Title: RAP – RAP domain-containing protein, chloroplastic in Arabidopsis thaliana

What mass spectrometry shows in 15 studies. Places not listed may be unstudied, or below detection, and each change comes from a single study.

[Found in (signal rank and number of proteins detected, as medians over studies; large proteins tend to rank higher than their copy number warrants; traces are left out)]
seedling — no. 3200 of 5100 (6 studies, 2900 to 4600)
whole plant — no. 5700 of 10000 (1 study)

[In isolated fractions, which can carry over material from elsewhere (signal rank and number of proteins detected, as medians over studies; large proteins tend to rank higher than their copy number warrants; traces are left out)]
leaf, cell wall — no. 420 of 2300 (1 study)

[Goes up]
seedlings of Arabidopsis thaliana Col-0; clpc1 mutant vs wild type: 3.2-fold (n=3)
seedlings of Arabidopsis thaliana Col-0; gun1-101 clpc1 double mutant (20 days) vs wild type (11 days): 2.4-fold (n=3)
3-day-old Arabidopsis thaliana seedlings; heterozygous uS10c deletion vs wild type: 2-fold (n=3)
12-day-old Arabidopsis thaliana seedlings; snap33-1 mutant vs wild type: 2.3-fold (n=3)

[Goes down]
seeds of Arabidopsis thaliana accession Cvi-0 vs seeds of Arabidopsis thaliana accession Col-0; Cvi-0 vs Col-0, imbibed seeds, monosomal fraction: 18-fold (n=3)
Arabidopsis thaliana plants; nitrogen starvation vs control with nitrogen, in atg5 knockout: quantified only in atg5 control (n=4)

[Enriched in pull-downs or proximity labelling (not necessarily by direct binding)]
anti-GFP pull-downs from leaves of adult Arabidopsis thaliana plants inoculated with Pseudomonas syringae pv. tomato DC3000 hrcC-; YFP-RH3 pull-down vs untransformed control, Pst DC3000 hrcC- inoculated: quantified only in RH3 hrcC- (n=3)
anti-GFP pull-downs from leaves of adult Arabidopsis thaliana plants inoculated with Pseudomonas syringae pv. tomato DC3000 (HopZ1a); YFP-RH3 pull-down vs untransformed control, Pst DC3000 (HopZ1a) inoculated: quantified only in RH3 HopZ1a (n=3)
streptavidin pull-downs of biotinylated proteins from 4-day-old Arabidopsis thaliana seedlings; PNET1-TurboID pull-down vs wild type: 2.8-fold (n=2)